ORC2 (Origin recognition complex subunit 2) in Chlorocebus sabaeus [A0A0D9REL5]

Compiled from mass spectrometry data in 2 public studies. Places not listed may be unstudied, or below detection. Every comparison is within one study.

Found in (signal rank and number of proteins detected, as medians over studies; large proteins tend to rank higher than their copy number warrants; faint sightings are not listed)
* Vero E6 cells: rank 3300 of 6100 (1 study)
* Vero E6 cells (Chlorocebus sabaeus with Severe acute respiratory syndrome coronavirus 2): rank 3500 of 6100 (1 study)
* COS-7 cells: rank 5100 of 7900 (1 study)